# 5567126, Vinculin in Aedes aegypti

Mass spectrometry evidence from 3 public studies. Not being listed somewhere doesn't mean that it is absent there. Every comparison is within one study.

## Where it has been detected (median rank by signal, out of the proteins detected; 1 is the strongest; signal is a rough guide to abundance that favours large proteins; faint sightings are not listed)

• midgut  rank 370 of 2900 (1 study)
• testis (Aedes aegypti with Wolbachia pipientis)  rank 800 of 2400 (1 study)
• Aag-2 cells (Aedes aegypti with Chikungunya virus)  rank 770 of 1300 (1 study)
• Aag-2 cells  rank 930 of 1400 (1 study)

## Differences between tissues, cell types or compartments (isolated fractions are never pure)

• early embryo vs testis [Aedes aegypti]: quantified only in testis (n=3)